== Protein OPG157 (OPG157), Vaccinia virus [P68596] ==

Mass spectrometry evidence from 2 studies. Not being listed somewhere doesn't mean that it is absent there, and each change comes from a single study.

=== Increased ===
- human HFFF-TERT fibroblasts | vaccinia virus 6 h vs 18 h mock | 3.3x (n=3)
- human HFFF-TERT fibroblasts | vaccinia virus 8 h vs 18 h mock | 7.7x (n=3)
- human HFFF-TERT fibroblasts | vaccinia virus 12 h vs 18 h mock | 15x (n=3)
- human HFFF-TERT fibroblasts | vaccinia virus 18 h vs 18 h mock | 19x (n=3)
- human HFFF-TERT fibroblasts | vaccinia virus vs mock, both with AraC for 6 h | 2.2x (n=3)
- human PANC-1 pancreatic carcinoma cells | vvDD-IL15 vaccinia virus infection vs mock | 9.3x (n=4)
- human PANC-1 pancreatic carcinoma cells | vvDD-IL2 vaccinia virus infection vs mock | 7.1x (n=4)

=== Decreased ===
- human HFFF-TERT fibroblasts | MG132 (from 2 h after infection) vs no MG132, in vaccinia virus infection at 12 h | 4x (n=3)

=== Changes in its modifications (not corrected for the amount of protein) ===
- S57 phosphorylation (P68596): human PANC-1 pancreatic carcinoma cells | vvDD-IL2 vaccinia virus infection vs mock | 1.5x higher (n=4)
- S69 phosphorylation (P68596): human PANC-1 pancreatic carcinoma cells | vvDD-IL2 vaccinia virus infection vs mock | 1.4x higher (n=4)